CTSA – Carboxypeptidase, Macaca mulatta

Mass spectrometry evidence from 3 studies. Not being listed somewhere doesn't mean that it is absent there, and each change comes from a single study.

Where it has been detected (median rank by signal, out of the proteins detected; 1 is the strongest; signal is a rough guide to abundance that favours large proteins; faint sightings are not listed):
  seminal plasma | #360 of 1600 (1 study)
  adrenal gland | #780 of 7100 (1 study)
  kidney | #1200 of 5900 (1 study)
  cecum | #1300 of 6500 (1 study)
  thyroid gland | #1300 of 5000 (1 study)
  cerebrospinal fluid | #520 of 750 (1 study)
  spleen | #1500 of 6400 (1 study)
  stomach | #1900 of 6600 (1 study)
  lung | #1900 of 6200 (1 study)
  ileocecum | #1800 of 5300 (1 study)
  fallopian tube | #2300 of 6400 (1 study)
  liver | #2100 of 4900 (1 study)
  pituitary gland | #2700 of 7200 (1 study)
  facial skin | #1900 of 3400 (1 study)
  thymus | #2900 of 6800 (1 study)
  skin of back | #2600 of 5300 (1 study)
  duodenum | #2800 of 5900 (1 study)
  uterus | #2900 of 4800 (1 study)
  pancreas | #3000 of 5300 (1 study)